# Arabidopsis thaliana ARAC3, Rac-like GTP-binding protein ARAC3

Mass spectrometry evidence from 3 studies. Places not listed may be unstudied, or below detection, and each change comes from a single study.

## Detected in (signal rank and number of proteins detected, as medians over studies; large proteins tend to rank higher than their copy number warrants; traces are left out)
- whole plant	#2800 of 4300 (1 study)
- seed	#5100 of 7800 (1 study)

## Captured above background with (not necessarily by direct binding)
- TurboID-ROP6 pull-down vs TurboID-YFP alone, both mock-treated, in streptavidin pull-downs from 7-day-old Arabidopsis thaliana seedlings expressing TurboID-Venus-ROP6 vs streptavidin pull-downs from 7-day-old Arabidopsis thaliana seedlings expressing TurboID-YFP: 6× (n=3)